RPTOR (Regulatory associated protein of MTOR complex 1) in Sus scrofa

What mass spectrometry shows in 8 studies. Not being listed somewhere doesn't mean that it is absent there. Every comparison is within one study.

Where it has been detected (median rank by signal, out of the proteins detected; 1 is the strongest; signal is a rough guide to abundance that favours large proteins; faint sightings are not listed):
  pituitary gland: no. 2800 of 6400 (1 study)
  caudate nucleus: no. 2600 of 5100 (1 study)
  anterior pituitary cells: no. 3300 of 6400 (1 study)
  cerebral cortex: no. 3100 of 4600 (1 study)
  right ventricle: no. 3400 of 5000 (1 study)
  pancreatic ductal organoids: no. 4400 of 8300 (1 study)
  lung: no. 3900 of 6100 (1 study)
  pancreas: no. 4000 of 6500 (2 studies, 3500 to 4600)